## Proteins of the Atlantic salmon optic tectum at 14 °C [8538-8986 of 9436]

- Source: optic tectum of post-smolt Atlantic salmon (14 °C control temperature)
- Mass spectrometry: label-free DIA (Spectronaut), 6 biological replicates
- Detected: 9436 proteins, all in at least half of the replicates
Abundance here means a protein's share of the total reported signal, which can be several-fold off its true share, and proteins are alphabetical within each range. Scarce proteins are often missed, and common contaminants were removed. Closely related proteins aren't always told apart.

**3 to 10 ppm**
gene_name,protein
aamdc,Mth938 domain-containing protein
acss3,propionate--CoA ligase
amacr,Alpha-methylacyl-CoA racemase
ano5,Anoctamin
apc,Adenomatous polyposis coli protein isoform X1
aplf,Aprataxin and PNK-like factor isoform X1
AUP1,Ancient ubiquitous protein 1
calcoco2,Calcium-binding and coiled-coil domain-containing protein 2 isoform X1
cssa14h5orf22,UPF0489 protein C5orf22 homolog
cssa25h2orf49,Ashwin
ddx20,RNA helicase
dhx35,RNA helicase
DPOD1,DNA polymerase
edil3,EGF-like repeat and discoidin I-like domain-containing protein 3 isoform X1
FKB11,peptidylprolyl isomerase
GILT,Gamma-interferon-inducible lysosomal thiol reductase
GRSF1,G-rich sequence factor 1
INT4,Integrator complex subunit 4
LOC100194644,Phosphoglycerate mutase
LOC100194676,Set1/Ash2 histone methyltransferase complex subunit ASH2 isoform X1
LOC100380741,Protein kinase C-binding protein NELL2
LOC106560275,Exocyst complex component 1-like isoform X1
LOC106560290,UDP-N-acetylhexosamine pyrophosphorylase-like isoform X1
LOC106560500,Torsin-1A-interacting protein 2-like isoform X1
LOC106560529,Phosphatidylinositol 3-kinase regulatory subunit gamma-like
LOC106560602,Retinoic acid receptor responder protein 3-like
LOC106560854,RING finger and SPRY domain-containing protein 1-like
LOC106562141,CD276 antigen-like isoform X1
LOC106562499,Spermatogenesis-associated protein 5-like protein 1
LOC106562647,Alpha/beta hydrolase domain-containing protein 17C
LOC106562840,Phosphatidylinositol 4-phosphate 5-kinase-like protein 1 isoform X1
LOC106563479,Steroid hormone receptor ERR1-like
LOC106563591,Zinc finger Y-chromosomal protein 1-like
LOC106563789,Fibronectin type-III domain-containing protein
LOC106564145,Multivesicular body subunit 12A
LOC106564511,non-specific serine/threonine protein kinase
LOC106564542,Activating transcription factor 7-interacting protein 1-like isoform X1
LOC106565222,Serine/threonine-protein phosphatase 2A 55 kDa regulatory subunit B
LOC106565735,Eukaryotic translation initiation factor 4E type 3 isoform X1
LOC106565741,D-arabinitol 2-dehydrogenase [ribulose-forming]
LOC106565749,"Inositol 1,4,5-trisphosphate receptor"
LOC106566637,Proline-rich transmembrane protein 3-like isoform X1
LOC106566859,receptor protein-tyrosine kinase
LOC106567954,C2 domain-containing protein 2-like
LOC106568093,Junction-mediating and -regulatory protein-like
LOC106568769,Kinesin-like protein KIF1A isoform X1
LOC106568944,Regulator of nonsense transcripts 1 isoform X1
LOC106569194,Dipeptidyl aminopeptidase-like protein 6 isoform X1
LOC106569366,Complement C2
LOC106569475,Abhydrolase domain-containing protein 4-like isoform X1
LOC106569556,MAU2 chromatid cohesion factor homolog
LOC106569883,Synaptotagmin-11-like
LOC106570191,Ras/Rap GTPase-activating protein SynGAP-like isoform X1
LOC106570428,Protein HGH1 homolog
LOC106570981,Probable global transcription activator SNF2L2
LOC106571129,Uncharacterized protein si:dkey-1h6.8
LOC106571391,Afadin-like isoform X1
LOC106571656,Peptidyl-glycine alpha-amidating monooxygenase B-like
LOC106573043,L-lactate dehydrogenase
LOC106573071,"Lamina-associated polypeptide 2, isoform beta-like"
LOC106573299,Liprin-beta-1-like isoform X1
LOC106573548,Ras-related protein Rab-8A-like
LOC106573694,Cirhin-like isoform X1
LOC106573776,DNA helicase
LOC106574096,Lipoma-preferred partner homolog
LOC106574228,Protein TANC1-like isoform X1
LOC106574532,Autophagy-related protein 9
LOC106574707,Folate transporter 1-like
LOC106574911,Multiple epidermal growth factor-like domains protein 8
LOC106575325,Mitogen-activated protein kinase kinase kinase kinase 4-like isoform X14
LOC106575466,TRAF2 and NCK-interacting protein kinase-like
LOC106575940,Cytochrome P450 27C1 isoform X1
LOC106576281,phenylalanine 4-monooxygenase
LOC106576373,Zinc finger protein 574-like
LOC106576884,Actin-binding LIM protein 1-like isoform X1
LOC106577050,Wings apart-like protein homolog isoform X1
LOC106578298,Conserved oligomeric Golgi complex subunit 7
LOC106578315,MAGUK p55 subfamily member 2-like isoform X1
LOC106578592,Cadherin-6-like
LOC106579103,Supervillin-like isoform X1
LOC106579471,Ribosomal protein S6 kinase
LOC106580150,Nuclear receptor subfamily 2 group F member 1-A-like isoform X1
LOC106580156,Drebrin-like protein B
LOC106580174,Synaptotagmin-11-like
LOC106580288,CREB-regulated transcription coactivator 2-like isoform X1
LOC106580790,Inositol polyphosphate 5-phosphatase K-like isoform X1
LOC106580939,Pleckstrin homology-like domain family B member 1 isoform X1
LOC106581095,G protein-activated inward rectifier potassium channel 4
LOC106581900,Phosphodiesterase
LOC106581973,DCN1-like protein
LOC106582144,Amyloid-beta A4 protein
LOC106582299,Unconventional myosin-Ib-like isoform X1
LOC106582316,Serine/threonine-protein phosphatase 6 regulatory ankyrin repeat subunit B-like isoform X1
LOC106582742,Potassium voltage-gated channel subfamily D member 3-like
LOC106583145,Collagen alpha-1(VII) chain-like
LOC106584350,Glypican-5-like isoform X1
LOC106585006,Transforming acidic coiled-coil-containing protein 1-like isoform X1
LOC106585299,Signal-induced proliferation-associated 1-like protein 2 isoform X1
LOC106585368,RING finger and CHY zinc finger domain-containing protein 1-like isoform X1
LOC106585618,Trans-Golgi network integral membrane protein 2-like isoform X1
LOC106585971,Zinc finger RNA-binding protein-like isoform X1
LOC106586132,Phosphoinositide phospholipase C
LOC106586279,Contactin-associated protein-like 5
LOC106587861,Uveal autoantigen with coiled-coil domains and ankyrin repeats protein-like
LOC106587948,Tumor protein p53-inducible protein 11
LOC106588129,FH1/FH2 domain-containing protein 1-like
LOC106588560,Transcriptional repressor p66-beta-like isoform X1
LOC106590482,non-specific protein-tyrosine kinase
LOC106590894,Tumor protein D52-like
LOC106591902,Ras-associated and pleckstrin homology domains-containing protein 1-like
LOC106593808,Neuroblastoma-amplified sequence-like
LOC106595583,Activating transcription factor 7-interacting protein 1-like
LOC106599065,Butyrophilin subfamily 2 member A2-like
LOC106599471,Extended synaptotagmin-2-B-like isoform X1
LOC106601484,Forkhead box protein K2-like isoform X1
LOC106601810,Transducin beta-like protein 3
LOC106601977,mannosyl-glycoprotein endo-beta-N-acetylglucosaminidase
LOC106602365,Lipopolysaccharide-responsive and beige-like anchor protein
LOC106602941,Serine/threonine-protein kinase 26-like isoform X2
LOC106603571,Pigment epithelium-derived factor-like
LOC106603666,Roundabout homolog 3-like isoform X1
LOC106604473,Rab11 family-interacting protein 5-like isoform X1
LOC106606117,GMP reductase
LOC106607129,TRIO and F-actin-binding protein-like isoform X1
LOC106607338,integrator complex subunit 1-like
LOC106607874,CD2-associated protein-like isoform X1
LOC106608040,Phosphoinositide phospholipase C
LOC106609404,Golgin subfamily B member 1-like isoform X1
LOC106609515,AT-rich interactive domain-containing protein 2-like isoform X1
LOC106610194,Lipopolysaccharide-responsive and beige-like anchor protein
LOC106610806,UDP-glucose 4-epimerase
LOC106612410,choline-phosphate cytidylyltransferase
LOC106612883,Calpain-5-like isoform X1
LOC106613072,Serpin H1-like
LOC106613279,Acetyl-coenzyme A transporter 1-like
LOC106613316,DNA-binding protein SATB
LOC106613323,Signal recognition particle receptor subunit beta
LOC106613903,Torsin-1A-like
map3k10,Mitogen-activated protein kinase kinase kinase
map7d1,MAP7 domain-containing protein 1 isoform X1
mrm1,"rRNA methyltransferase 1, mitochondrial"
MST4,Serine/threonine-protein kinase 26-like
NAGAB,Alpha-galactosidase
nat10,RNA cytidine acetyltransferase
NAT5,N-acetyltransferase 5
nol9,Polynucleotide 5'-hydroxyl-kinase NOL9 isoform X1
nsmaf,Protein FAN
ntmt1,N-terminal Xaa-Pro-Lys N-methyltransferase 1 isoform X1
PGDH,15-hydroxyprostaglandin dehydrogenase
PLAK,Junction plakoglobin
RM14,"39S ribosomal protein L14, mitochondrial"
S25BP,Biogenesis of lysosome-related organelles complex 1 subunit 7
STX5,Syntaxin-5
tarbp1,Probable methyltransferase TARBP1
TCEA1,Transcription elongation factor
THOC4,THO complex subunit 4
thoc6,THO complex subunit 6 homolog isoform X1
THOC7,THO complex subunit 7 homolog
trmt6,tRNA (adenine(58)-N(1))-methyltransferase non-catalytic subunit TRM6
tsen34,tRNA-splicing endonuclease subunit Sen34
UD2A2,UDP-glucuronosyltransferase
utp3,Something about silencing protein 10 isoform X1
vamp4,Vesicle-associated membrane protein 4 isoform X1
zc3h18,Zinc finger CCCH domain-containing protein 18

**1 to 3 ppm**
gene,name
AAKB1,5-AMP-activated protein kinase subunit beta-1
ALKB7,Alkylated DNA repair protein alkB homolog 7
anapc4,Anaphase-promoting complex subunit 4
ankra2,Ankyrin repeat family A protein 2
ap4m1,AP-4 complex subunit mu-1
arfip2,Arfaptin-2 isoform X1
arid1a,AT-rich interactive domain-containing protein 1A isoform X1
armc4,Armadillo repeat-containing protein 4
c8b,Complement component C8 beta chain
CCD12,Coiled-coil domain-containing protein 12
CJ125,FucU homolog
clcn6,Chloride channel protein
cmpk2,"UMP-CMP kinase 2, mitochondrial"
CNPY4,Canopy 4
CO8G,Complement component C8 gamma chain
COMT,Catechol O-methyltransferase
CSRP2,Cysteine and glycine-rich protein 2
DDX41,RNA helicase
dhys,Deoxyhypusine synthase isoform X1
dolk,dolichol kinase
DPOD2,DNA polymerase delta subunit 2
e41l5,Band 4.1-like protein 5 isoform X1
elov7,Elongation of very long chain fatty acids protein 1
fam63b,Ubiquitin carboxyl-terminal hydrolase
ftsj3,pre-rRNA processing protein FTSJ3
git2,ARF GTPase-activating protein GIT2 isoform X1
gtpbp10,GTP-binding protein 10
HDAC2,Histone deacetylase
ift46,Intraflagellar transport protein 46 homolog
impad1,Inositol monophosphatase 3
ipo11,Importin-11
ispd,D-ribitol-5-phosphate cytidylyltransferase
kiaa0100,Protein KIAA0100 homolog isoform X1
kiaa1324,UPF0577 protein KIAA1324 homolog isoform X1
LAMP2,Lysosomal membrane glycoprotein 2 precursor
LOC100380664,Cytoglobin-2
LOC100380686,Tensin-2 isoform X1
LOC100380709,Pinin
LOC106560231,Ubiquitin carboxyl-terminal hydrolase 24-like isoform X1
LOC106560297,Regulator of G-protein signaling 8-like
LOC106560312,AP2-interacting clathrin-endocytosis protein-like isoform X1
LOC106560364,Phosphatase and actin regulator
LOC106560600,Rho guanine nucleotide exchange factor 18-like isoform X1
LOC106560681,Transcription initiation factor TFIID subunit 6-like
LOC106560778,PHD finger protein 3-like
LOC106561274,Protein BANP
LOC106561917,Oxidoreductase HTATIP2-like
LOC106561971,Anoctamin
LOC106562376,Uncharacterized protein KIAA0355-like isoform X1
LOC106562943,Dedicator of cytokinesis protein 1-like
LOC106563126,Niban-like protein 1
LOC106563257,Protein PRRC2B-like isoform X1
LOC106563309,Armadillo repeat protein deleted in velo-cardio-facial syndrome-like
LOC106563910,Hephaestin-like protein 1
LOC106564162,"Myosin heavy chain, fast skeletal muscle-like isoform X2"
LOC106564444,Protein DGCR14-like
LOC106564464,histone acetyltransferase
LOC106564604,Protein transport protein SEC23
LOC106564669,ADP-ribosylation factor-binding protein GGA3-like isoform X1
LOC106564787,Heterogeneous nuclear ribonucleoprotein L-like isoform X1
LOC106565072,Vesicle-associated membrane protein-associated protein B-like isoform X1
LOC106565378,Golgin subfamily A member 7-like
LOC106565531,5'-AMP-activated protein kinase subunit gamma-1-like isoform X1
LOC106565696,Rab11 family-interacting protein 5-like isoform X1
LOC106565771,Host cell factor 1-like isoform X1
LOC106565929,Zinc finger protein 618-like isoform X1
LOC106566251,Stabilin-1-like
LOC106566376,Emerin-like isoform X1
LOC106566410,TBC1 domain family member 22B-like isoform X1
LOC106566804,Tyrosine-protein kinase
LOC106566845,E3 ubiquitin-protein ligase TRIM33-like isoform X1
LOC106567143,von Willebrand factor A domain-containing protein 5B1-like
LOC106567168,POU domain protein
LOC106567235,G-patch domain and KOW motifs-containing protein
LOC106567841,UDP-glucuronosyltransferase-like isoform X1
LOC106567888,Protein POF1B-like isoform X1
LOC106568037,Nectin-3-like protein
LOC106568293,CAP-Gly domain-containing linker protein 1-like isoform X1
LOC106568294,Translation initiation factor eIF-2B subunit alpha
LOC106568622,Cytospin-A-like
LOC106568704,Arf-GAP domain and FG repeat-containing protein 1-like isoform X1
LOC106568854,PERQ amino acid-rich with GYF domain-containing protein 2-like isoform X1
LOC106569045,25-hydroxycholesterol 7-alpha-hydroxylase
LOC106569068,Ras GTPase-activating protein nGAP-like isoform X1
LOC106569301,Metal transporter
LOC106570105,Ephrin-A1-like
LOC106570208,A-kinase anchor protein 9-like isoform X1
LOC106570873,Sonic hedgehog protein-like
LOC106571190,Tau-tubulin kinase 2-like isoform X1
LOC106571329,receptor protein-tyrosine kinase
LOC106571636,BTB/POZ domain-containing protein 9
LOC106572101,Laminin subunit beta-2-like isoform X1
LOC106572102,Laminin subunit beta-2-like isoform X1
LOC106572110,Partitioning defective 6 homolog beta-like
LOC106572381,Testis-specific Y-encoded-like protein 1 isoform X1
LOC106572485,Solute carrier family 13 member 3-like isoform X2
LOC106573130,TBC1 domain family member 15-like
LOC106573187,Bcl-2-like protein 13
LOC106573703,Nuclear receptor coactivator 5-like isoform X1
LOC106573866,Large subunit GTPase 1 homolog
LOC106574066,Polypyrimidine tract-binding protein 1-like isoform X1
LOC106574255,Integral membrane protein 2
LOC106574638,"Type I inositol 3,4-bisphosphate 4-phosphatase-like"
LOC106574954,Histone-lysine N-methyltransferase SETDB1-B-like
LOC106575142,Ras-associated and pleckstrin homology domains-containing protein 1-like
LOC106576205,Filamin-C-like
LOC106576237,Serine/threonine-protein phosphatase 6 regulatory subunit 2-like isoform X1
LOC106576290,UPF0577 protein KIAA1324-like isoform X1
LOC106576880,Inactive tyrosine-protein kinase 7-like
LOC106576946,Baculoviral IAP repeat-containing protein 6-like isoform X1
LOC106577046,vitamin-K-epoxide reductase (warfarin-sensitive)
LOC106577176,Uncharacterized protein KIAA1841-like
LOC106577319,Testican-2-like
LOC106577543,Transcription factor p65-like
LOC106577616,Kv channel-interacting protein 4-like isoform X1
LOC106578149,Dysferlin-like isoform X1
LOC106578508,Lipid phosphate phosphatase-related protein type 4-like
LOC106578640,X-ray repair cross-complementing protein 5-like
LOC106579090,Tumor necrosis factor receptor superfamily member 16-like
LOC106579186,Myosin phosphatase Rho-interacting protein-like
LOC106580148,Protein FAM172A-like isoform X1
LOC106580466,tRNA (uracil(54)-C(5))-methyltransferase
LOC106580534,Dual specificity testis-specific protein kinase 1-like isoform X1
LOC106580777,Gem-associated protein 4-like
LOC106580809,Neuromodulin
LOC106581028,Arsenite methyltransferase
LOC106581052,Elongator complex protein 6
LOC106581156,Dixin-A-like isoform X1
LOC106581250,non-specific serine/threonine protein kinase
LOC106581415,Metabotropic glutamate receptor 5-like isoform X3
LOC106581522,Protein-tyrosine sulfotransferase
LOC106582171,A-kinase anchor protein 11-like isoform X2
LOC106582185,GRIP and coiled-coil domain-containing protein 2-like isoform X2
LOC106582213,E3 SUMO-protein ligase RanBP2-like isoform X2
LOC106582244,Leucine-rich repeat and calponin homology domain-containing protein 1-like isoform X1
LOC106582502,Interferon-induced guanylate-binding protein 1-like
LOC106582529,Neuropilin-2-like
LOC106582712,Cysteine and glycine-rich protein 1-like
LOC106582976,DNA helicase
LOC106583030,"Membrane-associated guanylate kinase, WW and PDZ domain-containing protein 1-like isoform X1"
LOC106583050,"28S ribosomal protein S16, mitochondrial-like"
LOC106583121,Ethanolamine kinase 1-like
LOC106583176,La-related protein 4-like isoform X1
LOC106583419,procollagen-proline 3-dioxygenase
LOC106583520,Prolargin-like
LOC106583844,Histone deacetylase 11-like
LOC106583857,polynucleotide adenylyltransferase
LOC106583907,Histone acetyltransferase
LOC106583964,Prothymosin alpha-A-like isoform X1
LOC106584023,Low-density lipoprotein receptor-related protein 8-like isoform X1
LOC106584092,Regulator of G-protein signaling 8-like
LOC106584305,F-box-like/WD repeat-containing protein TBL1XR1 isoform X1
LOC106584316,Sulfhydryl oxidase
LOC106584470,SRSF protein kinase 2-like isoform X2
LOC106584527,Ferritin
LOC106585213,Niban-like protein 1
LOC106585671,ARF GTPase-activating protein GIT2-like isoform X1
LOC106585713,Cytoplasmic phosphatidylinositol transfer protein 1-like isoform X1
LOC106586439,Unconventional myosin-Ib-like isoform X1
LOC106586666,Collagen alpha-1(IV) chain-like
LOC106586901,Nucleoporin NUP53
LOC106587473,Plakophilin-3-like isoform X1
LOC106587868,Mortality factor 4-like protein 1 isoform X1
LOC106588219,Protein PRRC2A-like isoform X1
LOC106588707,Serine/threonine-protein phosphatase 1 regulatory subunit 10
LOC106588714,Adseverin-like
LOC106588856,Non-syndromic hearing impairment protein 5-like isoform X1
LOC106589502,Protein outspread-like isoform X1
LOC106589513,C-Jun-amino-terminal kinase-interacting protein 4-like isoform X1
LOC106589518,ER lumen protein-retaining receptor
LOC106589645,Rho GTPase-activating protein 12-like isoform X1
LOC106589808,Leucine-rich repeat-containing protein 1-like
LOC106590278,Amine oxidase
LOC106590491,Myoneurin-like
LOC106591406,Microtubule-associated tumor suppressor candidate 2-like
LOC106591434,Brain-specific angiogenesis inhibitor 1-associated protein 2-like protein 2
LOC106592162,Tyrosine-protein kinase receptor
LOC106592202,Early growth response protein 2b-like
LOC106593185,GTPase IMAP family member 4-like
LOC106593805,Pre-mRNA 3'-end-processing factor FIP1-like
LOC106594676,Pre-mRNA 3'-end-processing factor FIP1-like
LOC106594904,Zinc fingers and homeoboxes protein 1-like
LOC106598109,Ferritin
LOC106599107,Complement C1q-like protein 2
LOC106599937,C2H2-type domain-containing protein
LOC106600060,Golgi reassembly-stacking protein 2-like
LOC106600084,Integrin alpha-6-like isoform X1
LOC106600554,Glycine-rich RNA-binding protein-like isoform X1
LOC106600900,Neuronal pentraxin-2-like
LOC106600994,Rho-related GTP-binding protein RhoN-like
LOC106601040,Cytolysin Src-1-like isoform X2
LOC106601583,THAP domain-containing protein 1
LOC106601758,Testis-expressed sequence 2 protein-like isoform X1
LOC106602527,Palmitoyltransferase
LOC106602561,Sorbin and SH3 domain-containing protein 2-like
LOC106602907,Transcription elongation factor spt6
LOC106602950,NHS-like protein 2
LOC106603097,Voltage-gated potassium channel subunit beta-2-like isoform X1
LOC106603315,Myotubularin-related protein 8-like isoform X1
LOC106603491,Protein FAM114A2-like isoform X1
LOC106603674,Junctional adhesion molecule C-like
LOC106603698,Protein phosphatase 1 regulatory subunit 14A-like
LOC106603919,Ankyrin repeat and KH domain-containing protein 1-like isoform X1
LOC106604136,Complexin-2-like
LOC106604685,Protocadherin-10-like isoform X1
LOC106604714,Protein FAM45A
LOC106604912,Ras-GEF domain-containing family member 1C-like
LOC106605532,Protein LYRIC-like isoform X1
LOC106605949,Tyrosine-protein phosphatase non-receptor type 3-like
LOC106606197,Actin-related protein 2/3 complex subunit
LOC106606278,Protein NLRC3-like
LOC106606471,Ras-related protein Rab-26-like
LOC106606512,Histone chaperone asf1b-B
LOC106606547,SUN domain-containing protein 1-like isoform X1
LOC106606665,Parvalbumin
LOC106606701,L-methionine (R)-S-oxide reductase
LOC106606979,THO complex subunit 4-like
LOC106607147,Trinucleotide repeat-containing gene 6B protein-like
LOC106607498,Protein CASC3
LOC106608080,Neurexin-3b-beta-like
LOC106608345,"L-threonine 3-dehydrogenase, mitochondrial-like"
LOC106608975,"NACHT, LRR and PYD domains-containing protein 1-like isoform X1"
LOC106608993,Splicing factor 3B subunit 2-like isoform X1
LOC106609145,F-actin monooxygenase
LOC106609204,Zinc finger protein 800-like
LOC106609849,Thyrotropin-releasing hormone-degrading ectoenzyme-like
LOC106610676,Protein phosphatase 1G-like
LOC106611065,RAS guanyl-releasing protein 1-like isoform X1
LOC106611173,Ral GTPase-activating protein subunit alpha-1-like isoform X1
LOC106611276,Spectrin beta chain
LOC106611598,Ribosome-binding protein 1-like isoform X1
LOC106611760,Atlastin-3-like isoform X1
LOC106611895,BTB/POZ domain-containing protein 17-like
LOC106611992,Fragile X mental retardation protein 1 homolog A-like isoform X1
LOC106612630,Leucine-rich repeat-containing protein 1-like isoform X1
LOC106612791,Synergin gamma-like isoform X1
LOC106613071,Glycerophosphodiester phosphodiesterase domain-containing protein 5-like isoform X1
LOC106613472,Ankyrin repeat domain-containing protein 24-like
LOC106613490,"Arf-GAP with coiled-coil, ANK repeat and PH domain-containing protein"
LOC106613900,Tetratricopeptide repeat protein 39A-like isoform X1
lyric,LYRIC protein isoform X1
mapk8ip3,C-Jun-amino-terminal kinase-interacting protein 3 isoform X1
mcm7,DNA replication licensing factor MCM7
NDOR1,NADPH-dependent diflavin oxidoreductase 1
ngef,Ephexin-1
nol6,Nucleolar protein 6
nos1,Nitric oxide synthase
ostf1,Osteoclast-stimulating factor 1 isoform X1
pak2,non-specific serine/threonine protein kinase
PDLI4,PDZ and LIM domain protein 4
pes1,Pescadillo homolog
pi4k2b,Phosphatidylinositol 4-kinase type 2
PK1IP,p21-activated protein kinase-interacting protein 1-like
plekha1,Pleckstrin homology domain-containing family A member 1 isoform X1
ppp1r13l,RelA-associated inhibitor
prkdc,DNA-dependent protein kinase catalytic subunit
prr12,Proline-rich protein 12
PSMB10,Proteasome subunit beta
ptprn2,Receptor-type tyrosine-protein phosphatase N2 isoform X1
PTTG,Pituitary tumor-transforming gene 1 protein-interacting protein
RABE2,Rab GTPase-binding effector protein 2
rhog,Rho-related GTP-binding protein RhoG isoform X1
rngtt,mRNA-capping enzyme
ror2,Tyrosine-protein kinase transmembrane receptor ROR2 isoform X1
RSPH1,Radial spoke head 1 homolog
rsrc2,Arginine/serine-rich coiled-coil protein 2 isoform X1
RT63,Mitochondrial ribosomal protein 63
rundc3a,RUN domain-containing protein 3A
S7A6O,Probable RNA polymerase II nuclear localization protein SLC7A6OS
SAKS1,SAPK substrate protein 1
sema4g,Semaphorin-4G isoform X1
sgsm3,RUN and TBC1 domain-containing protein 3
sh3k1,SH3 domain-containing kinase-binding protein 1 isoform X1
slit1,Slit homolog 1 protein isoform X1
SMN1,Survival motor neuron protein 1
snx9,Sorting nexin
st8sia4,"CMP-N-acetylneuraminate-poly-alpha-2, 8-sialyltransferase"
tbc1d4,TBC1 domain family member 4 isoform X1
TCOF,Treacle protein
tep1,Telomerase protein component 1
UPP,Uracil phosphoribosyltransferase
utp20,Small subunit processome component 20 homolog
VPP3,V-type proton ATPase subunit a
wdr74,WD repeat-containing protein 74
xrcc4,DNA repair protein XRCC4 isoform X1